Title: R3hdm2 (R3H domain containing 2), Rattus norvegicus

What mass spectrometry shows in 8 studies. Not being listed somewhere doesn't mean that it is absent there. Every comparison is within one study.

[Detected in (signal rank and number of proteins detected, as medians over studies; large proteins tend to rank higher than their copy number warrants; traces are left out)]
* hippocampus; #4200 of 8500 (2 studies, 4100 to 4400)
* frontal cortex; #3900 of 5800 (2 studies, 3300 to 4500)
* primitive heart tube; #4700 of 7100 (1 study)
* heart; #4600 of 6700 (1 study)

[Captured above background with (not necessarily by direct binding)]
* GST-14-3-3 epsilon pull-downs from cortical neuron lysate of embryonic rats; wild-type 14-3-3 pull-down vs K49E mutant 14-3-3 pull-down, both with vehicle: quantified only in WT vehicle (n=3)

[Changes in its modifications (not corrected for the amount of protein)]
* S324 phosphorylation (G3V9G7): differentiated rat L6 myotubes; thapsigargin vs untreated: 2× lower (n=4)
* S329 phosphorylation (G3V9G7): differentiated rat L6 myotubes; thapsigargin vs untreated: 2.2× lower (n=4)
* S363 phosphorylation (G3V9G7): differentiated rat L6 myotubes; DNP vs untreated: 2× lower (n=4)
* S37 phosphorylation (G3V9G7): differentiated rat L6 myotubes; DNP vs untreated: 3.5× lower (n=4)
* S872 phosphorylation (G3V9G7): differentiated rat L6 myotubes; DNP vs untreated: 4.2× lower (n=4)
* S872 phosphorylation (G3V9G7): differentiated rat L6 myotubes; aripiprazole vs untreated: 2.1× lower (n=4)